**Pseudomonas aeruginosa Probable transcriptional regulator (PA2957)**

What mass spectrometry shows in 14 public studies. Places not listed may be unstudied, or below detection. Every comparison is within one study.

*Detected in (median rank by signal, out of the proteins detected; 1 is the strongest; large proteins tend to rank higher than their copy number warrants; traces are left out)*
cultured cells (Pseudomonas aeruginosa with Pseudomonas phage phiKZ)  no. 760 of 3000 (2 studies, 360 to 1200)
cultured cells (Pseudomonas aeruginosa with Pseudomonas phage WCHPA-P1)  no. 1000 of 3400 (1 study)
cultured cells  no. 1200 of 2800 (9 studies, middle half 1100 to 1300)
intracellular in epithelial cells (Pseudomonas aeruginosa with Homo sapiens)  no. 1500 of 4200 (1 study)

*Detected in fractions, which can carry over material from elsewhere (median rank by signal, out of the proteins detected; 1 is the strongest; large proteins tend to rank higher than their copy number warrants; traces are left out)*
cultured cells, extracellular vesicles  no. 230 of 1800 (1 study)
cultured cells, soluble fraction  no. 480 of 2200 (1 study)

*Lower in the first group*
Pseudomonas aeruginosa PAO1 cells | 10 µM D3 vs DMSO | 1.6-fold (n=4)

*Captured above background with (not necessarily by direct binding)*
probe-labelled, biotin-enriched proteins from Pseudomonas aeruginosa PAO1 cells | heme probe IW39 vs DMSO, cells grown in minimal medium | 2.4-fold (n=4)
streptavidin enrichments of D3 probe-labelled proteins from Pseudomonas aeruginosa PAO1 cells | 100 µM D3 probe enrichment vs DMSO | 2.5-fold (n=4)